**Pseudomonas aeruginosa PA5027, UspA domain-containing protein [Q9HUE2]**

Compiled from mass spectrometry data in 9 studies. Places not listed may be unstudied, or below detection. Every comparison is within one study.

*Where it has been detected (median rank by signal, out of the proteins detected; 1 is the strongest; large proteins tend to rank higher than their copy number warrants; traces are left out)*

* cultured cells | no. 1400 of 3100 (8 studies, middle half 1200 to 1700)
* cultured cells (Pseudomonas aeruginosa with Pseudomonas phage phiKZ) | no. 1900 of 3300 (1 study)
* intracellular in epithelial cells (Pseudomonas aeruginosa with Homo sapiens) | no. 2400 of 4200 (1 study)
* cultured cells (Pseudomonas aeruginosa with Pseudomonas phage WCHPA-P1) | no. 2200 of 3400 (1 study)

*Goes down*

* carbenicillin (4 h) vs untreated 4 h control [Pseudomonas aeruginosa clinical isolate LESB58 grown in cation-adjusted Mueller-Hinton broth]: 3.4× (n=4)
* piperacillin (4 h) vs untreated 4 h control [Pseudomonas aeruginosa clinical isolate LESB58 grown in cation-adjusted Mueller-Hinton broth]: 1.7× (n=4)